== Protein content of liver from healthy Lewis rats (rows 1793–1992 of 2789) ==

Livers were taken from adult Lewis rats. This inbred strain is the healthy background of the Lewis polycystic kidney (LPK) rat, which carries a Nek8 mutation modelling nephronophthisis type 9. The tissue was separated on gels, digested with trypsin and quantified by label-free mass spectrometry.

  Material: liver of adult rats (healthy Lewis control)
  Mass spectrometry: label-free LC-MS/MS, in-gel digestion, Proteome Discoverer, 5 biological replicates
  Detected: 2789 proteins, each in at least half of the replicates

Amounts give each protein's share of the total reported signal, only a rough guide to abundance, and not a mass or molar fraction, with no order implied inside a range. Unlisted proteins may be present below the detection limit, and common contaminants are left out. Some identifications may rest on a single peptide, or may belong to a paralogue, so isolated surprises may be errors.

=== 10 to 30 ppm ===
gene_or_accession,name
AAH91223.1,p55 protein
AAO89062.1,phosphoserine aminotransferase
AAP92592.1,
AAR18387.1,Scavenger receptor class B type 1
AAS66211.1,
Abcb7,"Iron-sulfur clusters transporter ABCB7, mitochondrial"
ABO77244.1,"cytochrome b, partial (mitochondrion)"
Ap2a2,AP-2 complex subunit alpha-2
Ap2s1,AP-2 complex subunit sigma
Apom,Apolipoprotein M
Arf4,ADP-ribosylation factor 4
Arrdc3,Arrestin domain-containing protein 3
Atp2b1,Plasma membrane calcium-transporting ATPase 1
Atp6v1c1,V-type proton ATPase subunit C 1
Atrn,Attractin
Bgn,Biglycan
C8b,Complement component C8 beta chain
Capg,Macrophage-capping protein
Cd36,Platelet glycoprotein 4
Cdk5,Cyclin-dependent kinase 5
Cldn3,Claudin-3
Cops3,COP9 signalosome complex subunit 3
Coq6,"Ubiquinone biosynthesis monooxygenase COQ6, mitochondrial"
Cryl1,Lambda-crystallin homolog
Cyp2d4,Cytochrome P450 2D4
Cyp2j3,Cytochrome P450 2J3
Ddah2,Putative hydrolase DDAH2
Dhodh,"Dihydroorotate dehydrogenase (quinone), mitochondrial"
EDL75496.1,"rCG62892, partial"
EDL80793.1,"similar to HT014 (predicted), isoform CRA_c"
EDL82610.1,"brain abundant, membrane attached signal protein 1, isoform CRA_b"
EDL86406.1,"dipeptidylpeptidase 6, isoform CRA_c"
EDL91038.1,"gamma-glutamyl carboxylase, isoform CRA_c"
EDL91426.1,"ADP-ribosylation factor-like 6 interacting protein 5, isoform CRA_b"
EDL92563.1,Golgi apparatus protein 1
EDL95078.1,"cystatin C, isoform CRA_a"
EDL97156.1,"S100 protein, beta polypeptide, isoform CRA_b"
EDL97214.1,"rCG60635, isoform CRA_a"
EDM00500.1,
EDM04180.1,"developmental pluripotency associated 1 (predicted), isoform CRA_b"
EDM06881.1,
EDM08223.1,"echinoderm microtubule associated protein like 2, isoform CRA_a"
EDM09075.1,"farnesyltransferase, CAAX box, alpha, isoform CRA_a"
EDM10614.1,
EDM11460.1,"discs, large homolog 1 (Drosophila), isoform CRA_d"
EDM12426.1,"copper chaperone for superoxide dismutase, isoform CRA_b"
EDM12961.1,"Guanine nucleotide binding protein, alpha q polypeptide, isoform CRA_a"
EDM13649.1,"proteasome (prosome, macropain) 26S subunit, non-ATPase, 9, isoform CRA_a"
EDM14233.1,"rCG23547, isoform CRA_a"
Eif3h,Eukaryotic translation initiation factor 3 subunit H
Eif3j,Eukaryotic translation initiation factor 3 subunit J
Eif4a3,Eukaryotic initiation factor 4A-III
Emc3,ER membrane protein complex subunit 3
Eml1,Echinoderm microtubule-associated protein-like 1
Epdr1,Mammalian ependymin-related protein 1
Ezr,Ezrin
Fam210a,Protein FAM210A
Farsa,Phenylalanine--tRNA ligase alpha subunit
Fundc1,FUN14 domain-containing protein 1
Fxyd7,FXYD domain-containing ion transport regulator 7
G6pc1,Glucose-6-phosphatase catalytic subunit 1
Glrx3,Glutaredoxin-3
GLTP,Glycolipid transfer protein
Gnai1,Guanine nucleotide-binding protein G(i) subunit alpha-1
Gpld1,Phosphatidylinositol-glycan-specific phospholipase D
Gstm1,Glutathione S-transferase Mu 1
Gstm5,Glutathione S-transferase Mu 5
Hdgf,Hepatoma-derived growth factor
Hnf1a,Hepatocyte nuclear factor 1-alpha
Hspa1l,Heat shock 70 kDa protein 1-like
Itga1,Integrin alpha-1
Kif5c,Kinesin heavy chain isoform 5C
Lancl1,Glutathione S-transferase LANCL1
Lbp,Lipopolysaccharide-binding protein
Lgi1,Leucine-rich glioma-inactivated protein 1
Lypla2,Acyl-protein thioesterase 2
Mapk9,Mitogen-activated protein kinase 9
Mavs,Mitochondrial antiviral-signaling protein
Mt-nd3,NADH-ubiquinone oxidoreductase chain 3
Myg1,MYG1 exonuclease
Nfs1,Cysteine desulfurase
Nono,Non-POU domain-containing octamer-binding protein
NP_001008304.1,U1 SMALL NUCLEAR RIBONUCLEOPROTEIN A
NP_001008366.1,Target of Myb protein 1
NP_001009385.1,apolipoprotein N precursor
NP_001011965.1,erythrocyte band 7 integral membrane protein
NP_001013089.1,Delta(14)-sterol reductase
NP_001013188.2,"Tryptophan--tRNA ligase, cytoplasmic"
NP_001020794.1,pantetheinase precursor
NP_001028872.2,Ceramide synthase 2
NP_001040563.2,COP9 signalosome complex subunit 7a isoform 2
NP_001072999.1,Thiopurine S-methyltransferase
NP_001093606.2,Mitochondrial import inner membrane translocase subunit TIM16
NP_001094210.1,Metastasis-associated protein MTA2
NP_001094371.1,Alpha-1-syntrophin
NP_001099756.1,Lymphatic vessel endothelial hyaluronic acid receptor 1
NP_001099830.1,"NADH dehydrogenase [ubiquinone] 1 beta subcomplex subunit 8, mitochondrial"
NP_001100116.1,NADH dehydrogenase [ubiquinone] 1 beta subcomplex subunit 6
NP_001100264.2,prefoldin subunit 5
NP_001100765.1,Oxidoreductase NAD-binding domain-containing protein 1
NP_001100900.1,"Pyruvate dehydrogenase phosphatase regulatory subunit, mitochondrial"
NP_001100985.1,Heme-binding protein 2
NP_001101015.1,Importin-7
NP_001101387.2,Copine-3
NP_001101576.1,plexin-B2 precursor
NP_001101662.1,beta-galactosidase precursor
NP_001101710.1,cleft lip and palate transmembrane protein 1-like protein
NP_001101721.1,Ubiquilin-2
NP_001101791.1,Receptor-transporting protein 4
NP_001101897.1,prefoldin subunit 1
NP_001102129.1,Dynactin subunit 3
NP_001108506.1,activator of 90 kDa heat shock protein ATPase homolog 1
NP_001108518.1,density-regulated protein
NP_001119739.1,protein FAM49B
NP_001164057.1,nuclear export mediator factor NEMF
NP_001165608.1,Unconventional myosin-XVIIIa
NP_001178661.1,Holocytochrome c synthase
NP_001258252.1,U2 small nuclear ribonucleoprotein A'
NP_001292205.1,Helicase with zinc finger domain 2
NP_001296382.1,Protein transport protein Sec24D
NP_068617.6,GNAS isoform XLas
NP_113858.1,napsin-A precursor
NP_113942.1,Guanine nucleotide-binding protein G(I)/G(S)/G(O) subunit gamma-2
NP_543158.1,Tubulin beta-4A chain
NP_942081.2,protein MAL2
NP_955412.1,Eukaryotic translation initiation factor 2 subunit 2
Nras,GTPase NRas
Nt5e,5'-nucleotidase
Nudt2,Bis(5'-nucleosyl)-tetraphosphatase [asymmetrical]
Pctp,Phosphatidylcholine transfer protein
Ppp3ca,Protein phosphatase 3 catalytic subunit alpha
Prkaca,cAMP-dependent protein kinase catalytic subunit alpha
Ptdss2,Phosphatidylserine synthase 2
Rab3a,Ras-related protein Rab-3A
Rab8b,Ras-related protein Rab-8B
Rars1,"Arginine--tRNA ligase, cytoplasmic"
Rpl35a,Large ribosomal subunit protein eL33
Rps24,Small ribosomal subunit protein eS24
Scrn1,Secernin-1
Sec31a,Protein transport protein Sec31A
Serpina10,Protein Z-dependent protease inhibitor
Slc22a7,Solute carrier family 22 member 7
Slc28a2,Sodium/nucleoside cotransporter 2
Slc2a3,"Solute carrier family 2, facilitated glucose transporter member 3"
Slc38a3,Sodium-coupled neutral amino acid transporter 3
Slco1a1,Solute carrier organic anion transporter family member 1A1
Snap23,Synaptosomal-associated protein 23
Snx27,Sorting nexin-27
Spryd4,SPRY domain-containing protein 4
Srr,Serine racemase
Ssb,Lupus La protein homolog
Stbd1,Starch-binding domain-containing protein 1
Sub1,Activated RNA polymerase II transcriptional coactivator p15
Sv2a,Synaptic vesicle glycoprotein 2A
Syt2,Synaptotagmin-2
Tmem126a,Transmembrane protein 126A
Tymp,Thymidine phosphorylase
Ubqln1,Ubiquilin-1
Ubr4,E3 ubiquitin-protein ligase UBR4
Vapb,Vesicle-associated membrane protein-associated protein B
XP_001055676.4,"ATP-dependent Clp protease proteolytic subunit, mitochondrial"
XP_001059136.2,tetratricopeptide repeat protein 37
XP_001066238.2,formin-like protein 2 isoform X1
XP_001076134.3,collagen alpha-2(IV) chain isoform X2
XP_003751931.1,LOW QUALITY PROTEIN: synaptic vesicle membrane protein VAT-1 homolog-like isoform X1
XP_006230586.3,peroxisomal N(1)-acetyl-spermine/spermidine oxidase isoform X1
XP_006230588.1,"NAD-dependent protein deacetylase sirtuin-3, mitochondrial isoform X1"
XP_006234514.1,catenin delta-1 isoform X1
XP_006242162.1,ran GTPase-activating protein 1 isoform X1
XP_006244478.1,molybdenum cofactor biosynthesis protein 1 isoform X1
XP_006244666.1,24-hydroxycholesterol 7-alpha-hydroxylase isoform X1
XP_006245329.1,mannose-1-phosphate guanyltransferase alpha isoform X1
XP_006247014.2,flotillin-2 isoform X3
XP_006247464.1,dual specificity protein phosphatase 3 isoform X1
XP_006248500.2,very-long-chain (3R)-3-hydroxyacyl-CoA dehydratase 2
XP_006249952.1,prolargin isoform X1
XP_006250297.1,low affinity immunoglobulin gamma Fc region receptor II-b isoform X3
XP_006250302.1,protoporphyrinogen oxidase isoform X1
XP_006250491.1,"3'(2'),5'-bisphosphate nucleotidase 1 isoform X1"
XP_006251036.1,phospholipid-transporting ATPase IA isoform X2
XP_006251280.1,unconventional myosin-Ig isoform X1
XP_006251686.1,annexin A7 isoform X1
XP_006251817.1,fermitin family homolog 2 isoform X1
XP_008759844.1,epididymal-specific lipocalin-9 isoform X1
XP_008761275.1,monoglyceride lipase isoform X1
XP_008762437.1,protein-arginine deiminase type-2 isoform X1
XP_008766103.1,myosin-10 isoform X1
XP_008766344.1,contactin-associated protein 1 isoform X1
XP_008769245.1,DCC-interacting protein 13-alpha isoform X1
XP_008771857.1,neural cell adhesion molecule L1 isoform X1
XP_017443540.1,40S ribosomal protein S26-like
XP_017444186.1,ribosomal protein S6 kinase alpha-2 isoform X1
XP_017447466.1,T-complex protein 11-like protein 1 isoform X1
XP_017448986.1,microtubule-actin cross-linking factor 1 isoform X1
XP_017449556.1,atlastin-2 isoform X1
XP_017451422.1,guanine nucleotide-binding protein subunit beta-5 isoform X1
XP_017452143.1,splicing factor 3B subunit 1 isoform X1
XP_017458260.1,plexin-A4
XP_213492.3,116 kDa U5 small nuclear ribonucleoprotein component isoform X1
XP_236501.3,U2 snRNP-associated SURP motif-containing protein isoform X3